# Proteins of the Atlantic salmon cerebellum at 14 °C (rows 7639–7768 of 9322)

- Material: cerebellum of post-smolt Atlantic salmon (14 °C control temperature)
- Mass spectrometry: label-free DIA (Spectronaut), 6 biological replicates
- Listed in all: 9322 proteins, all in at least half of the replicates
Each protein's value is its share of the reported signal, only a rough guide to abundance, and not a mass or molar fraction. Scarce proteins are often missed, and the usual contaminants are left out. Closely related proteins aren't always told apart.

| rank | gene | protein id | description | share (ppm) | found in |
| --- | --- | --- | --- | --- | --- |
| 7639 | LOC106561189 | A0A1S3KPU8 | FERM domain-containing protein 4A-like isoform X1 | 5.8 | 6/6 |
| 7640 | LOC106604299 | A0A1S3RPM2 | Long-chain-fatty-acid--CoA ligase 4-like | 5.8 | 5/6 |
| 7641 | mak16 | A0A1S3PRM8 | Protein MAK16 homolog | 5.8 | 5/6 |
| 7642 | LOC106578309 | A0A1S3NAH1 | histone acetyltransferase | 5.8 | 6/6 |
| 7643 | LOC106583186 | A0A1S3P4S7 | Metabotropic glutamate receptor 3 | 5.8 | 6/6 |
| 7644 | LOC106604387 | A0A1S3RQ28 | Syntaxin-5-like | 5.8 | 5/6 |
| 7645 | cpz | A0A1S3N7Z9 | Carboxypeptidase Z | 5.8 | 6/6 |
| 7646 | otof | A0A1S3MBV1 | Otoferlin isoform X1 | 5.8 | 6/6 |
| 7647 | LOC106584632 | A0A1S3PDB0 | Nucleobindin-2-like | 5.8 | 6/6 |
| 7648 | LOC106607147 | A0A1S3S4G5 | Trinucleotide repeat-containing gene 6B protein-like | 5.8 | 6/6 |
| 7649 | LOC106577262 | A0A1S3N5F8 | Ryanodine receptor 2-like | 5.8 | 6/6 |
| 7650 | PYRG1 | B5X4W4 | CTP synthase | 5.8 | 6/6 |
| 7651 | LOC106583263 | A0A1S3P4Y2 | Threonylcarbamoyl-AMP synthase | 5.8 | 6/6 |
| 7652 | LOC106576711 | A0A1S3N2G0 | Uncharacterized protein LOC106576711 isoform X1 | 5.7 | 6/6 |
| 7653 | PTPS | B5XE18 | 6-pyruvoyl tetrahydrobiopterin synthase | 5.7 | 6/6 |
| 7654 | LOC106584207 | A0A1S3PAX4 | Disabled homolog 1-like isoform X1 | 5.7 | 6/6 |
| 7655 | LOC106570124 | A0A1S3M3G8 | Basic salivary proline-rich protein 4-like | 5.7 | 6/6 |
| 7656 | LOC106585894 | A0A1S3PKG6 | Aftiphilin-like isoform X1 | 5.7 | 6/6 |
| 7657 | LOC106582091 | A0A1S3NY37 | Radixin isoform X1 | 5.7 | 6/6 |
| 7658 | LOC106582521 | A0A1S3P0V7 | Receptor-type tyrosine-protein phosphatase-like N | 5.7 | 6/6 |
| 7659 | LOC106577369 | A0A1S3N5P1 | Butyrophilin subfamily 2 member A1-like | 5.7 | 6/6 |
| 7660 | LOC106582390 | A0A1S3P0A8 | Signal recognition particle 14 kDa protein | 5.7 | 5/6 |
| 7661 | LOC106566786 | A0A1S3LII5 | RBR-type E3 ubiquitin transferase | 5.7 | 6/6 |
| 7662 | LOC106565114 | A0A1S3LA21 | Transmembrane protein 263-like | 5.7 | 6/6 |
| 7663 | LOC106604636 | A0A1S3RRK1 | ATP-binding cassette sub-family A member 1-like | 5.7 | 5/6 |
| 7664 | LOC106570344 | A0A1S3M4P3 | non-specific serine/threonine protein kinase | 5.7 | 6/6 |
| 7665 | LOC106600890 | A0A1S3R6X4 | Cathepsin D | 5.7 | 6/6 |
| 7666 | LOC106564911 | A0A1S3L7E8 | E2/E3 hybrid ubiquitin-protein ligase UBE2O-like isoform X1 | 5.7 | 6/6 |
| 7667 | LOC106592095 | A0A1S3QHP6 | NACHT, LRR and PYD domains-containing protein 1-like | 5.7 | 3/6 |
| 7668 | LOC106612350 | A0A1S3SX21 | Protein MB21D2-like | 5.7 | 6/6 |
| 7669 | LOC106590491 | A0A1S3QAP0 | Myoneurin-like | 5.7 | 6/6 |
| 7670 | LOC106586306 | A0A1S3PMN9 | Transmembrane protein 163 | 5.7 | 6/6 |
| 7671 | LOC106587321 | A0A1S3PTR4 | DNA-directed RNA polymerase II subunit GRINL1A | 5.7 | 6/6 |
| 7672 | LOC106570231 | A0A1S3M411 | Biogenesis of lysosome-related organelles complex 1 subunit 4-like | 5.7 | 6/6 |
| 7673 | LOC106567637 | A0A1S3LP42 | Hypoxia up-regulated protein 1-like isoform X1 | 5.7 | 6/6 |
| 7674 | LOC106562151 | A0A1S3KUJ6 | Tight junction protein ZO-1-like isoform X1 | 5.7 | 6/6 |
| 7675 | NPS3A | B5XEE6 | NipSnap homolog 3A | 5.7 | 4/6 |
| 7676 | LOC106568713 | A0A1S3LUV1 | Translocation protein SEC62 | 5.7 | 6/6 |
| 7677 | LOC106611792 | A0A1S3SU34 | Ankyrin repeat domain-containing protein 13D-like isoform X1 | 5.7 | 6/6 |
| 7678 | LOC106606311 | A0A1S3S104 | Charged multivesicular body protein 6-like isoform X1 | 5.7 | 6/6 |
| 7679 | LOC106561969 | A0A1S3KTA0 | FAS-associated death domain protein-like | 5.7 | 6/6 |
| 7680 | slc25a16 | A0A1S3T237 | Graves disease carrier protein | 5.7 | 4/6 |
| 7681 | atp2a3 | A0A1S3RPB4 | Calcium-transporting ATPase | 5.7 | 6/6 |
| 7682 | gpt2 | A0A1S3KTQ8 | alanine transaminase | 5.7 | 6/6 |
| 7683 | LOC106573200 | A0A1S3MK33 | CCR4-NOT transcription complex subunit 1 isoform X1 | 5.7 | 6/6 |
| 7684 | LOC106566426 | A0A1S3LG45 | Kinesin-like protein | 5.7 | 6/6 |
| 7685 | slc27a2 | A0A1S3PDI0 | Very long-chain acyl-CoA synthetase | 5.7 | 6/6 |
| 7686 | LOC106582273 | A0A1S3NZ40 | SEC14 domain and spectrin repeat-containing protein 1 isoform X1 | 5.7 | 6/6 |
| 7687 | LOC106585415 | A0A1S3PI27 | Keratin, type I cytoskeletal 18-like isoform X1 | 5.7 | 6/6 |
| 7688 | armc4 | A0A1S3NCY0 | Armadillo repeat-containing protein 4 | 5.7 | 6/6 |
| 7689 | LOC106589477 | A0A1S3Q6F3 | SAP30-binding protein-like isoform X1 | 5.7 | 6/6 |
| 7690 | GMFG | B5XBV0 | Glia maturation factor | 5.7 | 6/6 |
| 7691 | GPX7 | B5X8P6 | Glutathione peroxidase | 5.6 | 3/6 |
| 7692 | fam171a1 | A0A1S3N0E2 | protein FAM171A1 | 5.6 | 3/6 |
| 7693 | LOC106576351 | A0A1S3N0I8 | Golgin subfamily B member 1-like isoform X1 | 5.6 | 5/6 |
| 7694 | fbxo21 | A0A1S3NJU0 | F-box only protein 21 isoform X1 | 5.6 | 6/6 |
| 7695 | LOC106589788 | A0A1S3Q6K6 | Dystonin-like | 5.6 | 6/6 |
| 7696 | LOC106575969 | A0A1S3MYC7 | Sex comb on midleg-like protein 2 isoform X1 | 5.6 | 6/6 |
| 7697 | LOC106588491 | A0A1S3PZK3 | Prolyl endopeptidase | 5.6 | 6/6 |
| 7698 | lrsam1 | A0A1S3M4G3 | E3 ubiquitin-protein ligase LRSAM1 | 5.6 | 6/6 |
| 7699 | cnnm3 | A0A1S3KY19 | Metal transporter | 5.6 | 6/6 |
| 7700 | herc4 | A0A1S3N2N8 | Probable E3 ubiquitin-protein ligase HERC4 isoform X1 | 5.6 | 6/6 |
| 7701 | LOC106566409 | A0A1S3LG02 | Myelin transcription factor 1-like isoform X1 | 5.6 | 6/6 |
| 7702 | jam3 | A0A1S3NT88 | Junctional adhesion molecule C isoform X1 | 5.6 | 6/6 |
| 7703 | LOC106581954 | A0A1S3NX81 | UDP-glucuronosyltransferase-like | 5.6 | 6/6 |
| 7704 | LOC106575528 | A0A1S3MWJ7 | Protein FAM171B-like | 5.6 | 6/6 |
| 7705 | man2a1 | A0A1S3KU63 | Alpha-mannosidase | 5.6 | 3/6 |
| 7706 | LOC106609923 | A0A1S3SJC9 | Fibrinogen gamma chain-like | 5.6 | 4/6 |
| 7707 | LOC106595282 | A0A1S3QR11 | Rab-3A-interacting protein-like | 5.6 | 5/6 |
| 7708 | rbks | B5X886 | Ribokinase | 5.6 | 6/6 |
| 7709 | LOC106580747 | A0A1S3NQV2 | DNA-directed RNA polymerase I subunit RPA34-like | 5.6 | 5/6 |
| 7710 | STX10 | B5X2P4 | Syntaxin-10 | 5.6 | 6/6 |
| 7711 | LOC106606512 | A0A1S3S1T0 | Histone chaperone asf1b-B | 5.6 | 6/6 |
| 7712 | gtpbp3 | A0A1S3KL36 | tRNA modification GTPase GTPBP3, mitochondrial isoform X1 | 5.6 | 6/6 |
| 7713 | LOC106592685 | A0A1S3QHJ3 | E3 ubiquitin-protein ligase TRAF6 | 5.6 | 6/6 |
| 7714 | LOC106578509 | A0A1S3NC82 | Glycogen debranching enzyme | 5.6 | 6/6 |
| 7715 | scg5 | A0A1S3SB72 | Neuroendocrine protein 7B2 | 5.6 | 6/6 |
| 7716 | LOC106608066 | A0A1S3SA55 | Phosphoinositide phospholipase C | 5.6 | 6/6 |
| 7717 | LOC106571473 | A0A1S3MAU1 | Inverted formin-2-like isoform X1 | 5.6 | 5/6 |
| 7718 | LOC106582334 | A0A1S3NZT6 | Diacylglycerol kinase | 5.6 | 6/6 |
| 7719 | LOC106566758 | A0A1S3LI26 | Cat eye syndrome critical region protein 5-like | 5.6 | 6/6 |
| 7720 | LOC106578544 | A0A1S3NBW8 | Neuropilin | 5.6 | 6/6 |
| 7721 | LOC106582438 | D0QYP8 | 1-acyl-sn-glycerol-3-phosphate acyltransferase gamma-like isoform X2 | 5.6 | 6/6 |
| 7722 | LOC106561389 | A0A1S3KPZ5 | UPF0606 protein KIAA1549-like isoform X1 | 5.6 | 6/6 |
| 7723 | TCPG | B5X3E4 | T-complex protein 1 subunit gamma | 5.6 | 6/6 |
| 7724 | LOC106605136 | A0A1S3RVU0 | Ras-related GTP-binding protein | 5.6 | 6/6 |
| 7725 | P4K2A | C0HAL4 | Phosphatidylinositol 4-kinase type 2 | 5.6 | 6/6 |
| 7726 | gpn2 | A0A1S3PCM3 | GPN-loop GTPase 2 | 5.6 | 6/6 |
| 7727 | LOC106574232 | A0A1S3MRJ7 | Lymphocyte antigen 75-like | 5.6 | 4/6 |
| 7728 | LOC106593439 | A0A1S3QJS3 | Deoxynucleoside triphosphate triphosphohydrolase SAMHD1-like | 5.6 | 6/6 |
| 7729 | LOC106582148 | A0A1S3NYE9 | Cystathionine beta-synthase | 5.6 | 6/6 |
| 7730 | LOC106568034 | A0A1S3RJ83 | Connector enhancer of kinase suppressor of ras 2-like | 5.6 | 6/6 |
| 7731 | NEUM | B5X0W5 | Neuromodulin | 5.6 | 6/6 |
| 7732 | LOC106561234 | A0A1S3KP25 | C-Jun-amino-terminal kinase-interacting protein 2-like isoform X1 | 5.6 | 6/6 |
| 7733 | LOC106610306 | A0A1S3SL42 | Caspase-6-like isoform X1 | 5.6 | 6/6 |
| 7734 | cfdp1 | A0A1S3MN46 | Craniofacial development protein 1 | 5.6 | 6/6 |
| 7735 | nol1 | A0A1S3N2X9 | RNA methyltransferase NOL1 isoform X1 | 5.6 | 6/6 |
| 7736 | LOC106579115 | A0A1S3NG96 | Protein spire homolog 1-like isoform X1 | 5.6 | 6/6 |
| 7737 | BUP1 | B9ELC8 | Beta-ureidopropionase | 5.5 | 6/6 |
| 7738 | LOC106611718 | A0A1S3STN0 | Sodium/hydrogen exchanger | 5.5 | 6/6 |
| 7739 | LOC106565755 | A0A1S3LCM7 | CaM kinase-like vesicle-associated protein | 5.5 | 5/6 |
| 7740 | LOC106564427 | A0A1S3L4X7 | Chromobox protein homolog 6-like | 5.5 | 6/6 |
| 7741 | LOC106602690 | A0A1S3RGH0 | Plasma protease C1 inhibitor-like | 5.5 | 6/6 |
| 7742 | FBW1B | C0H9X6 | F-box/WD repeat-containing protein 11 | 5.5 | 6/6 |
| 7743 | LOC106591178 | A0A1S3QDD7 | Serine/threonine-protein kinase WNK1-like | 5.5 | 4/6 |
| 7744 | LOC106606025 | A0A1S3S0A9 | Maestro heat-like repeat-containing protein family member 1 | 5.5 | 6/6 |
| 7745 | LOC106564866 | A0A1S3L787 | tRNA pseudouridine(55) synthase | 5.5 | 5/6 |
| 7746 | LOC106608433 | A0A1S3SBW9 | Fibrinogen alpha chain-like | 5.5 | 6/6 |
| 7747 | ak3 | A0A1S3KQM3 | GTP:AMP phosphotransferase AK3, mitochondrial | 5.5 | 6/6 |
| 7748 | LOC106611309 | A0A1S3SR62 | ribose-5-phosphate isomerase | 5.5 | 6/6 |
| 7749 | LOC106574338 | A0A1S3MR61 | Neural cell adhesion molecule 2-like isoform X1 | 5.5 | 6/6 |
| 7750 | LOC106579144 | A0A1S3NFI8 | Signal transducer and activator of transcription | 5.5 | 6/6 |
| 7751 | ZC3HF | B9ELB3 | Zinc finger CCCH domain-containing protein 15 | 5.5 | 6/6 |
| 7752 | LOC106608213 | A0A1S3SAX2 | Gephyrin-like isoform X1 | 5.5 | 6/6 |
| 7753 | LOC106574897 | A0A1S3MTF0 | Phosphorylase b kinase regulatory subunit | 5.5 | 6/6 |
| 7754 | LOC106602987 | A0A1S3RIE9 | Neurexin-2-like isoform X1 | 5.5 | 5/6 |
| 7755 | vps50 | A0A1S3M4W2 | Syndetin isoform X1 | 5.5 | 6/6 |
| 7756 | LOC106579624 | A0A1S3NIX0 | Importin-4-like isoform X1 | 5.5 | 6/6 |
| 7757 | LOC106568842 | A0A1S3LW14 | Neuropilin-1a-like | 5.5 | 6/6 |
| 7758 | LOC106569366 | A0A1S3LZP4 | Complement C2 | 5.5 | 6/6 |
| 7759 | LOC106591384 | A0A1S3QDL2 | Plasma membrane calcium-transporting ATPase 3-like | 5.5 | 6/6 |
| 7760 | LOC106587980 | A0A1S3PY30 | Casein kinase II subunit alpha'-like | 5.5 | 6/6 |
| 7761 | mcm7 | A0A1S3RQL9 | DNA replication licensing factor MCM7 | 5.5 | 6/6 |
| 7762 | LOC106581557 | A0A1S3NUT4 | Fibronectin type-III domain-containing protein 3A-like | 5.5 | 6/6 |
| 7763 | SURF1 | B5XGV8 | SURF1-like protein | 5.5 | 6/6 |
| 7764 | LOC106571331 | A0A1S3M979 | Mitogen-activated protein kinase kinase kinase 7 | 5.5 | 6/6 |
| 7765 | LOC106562522 | A0A1S3KX94 | Inositol hexakisphosphate and diphosphoinositol-pentakisphosphate kinase | 5.5 | 5/6 |
| 7766 | LOC106589953 | A0A1S3Q7D2 | Nucleolar and coiled-body phosphoprotein 1-like isoform X1 | 5.5 | 5/6 |
| 7767 | LOC100380702 | A0A1S3S4P2 | Polymerase delta-interacting protein 3 isoform X1 | 5.5 | 6/6 |
| 7768 | LOC106582955 | A0A1S3P394 | Voltage-gated potassium channel subunit beta-1 | 5.5 | 6/6 |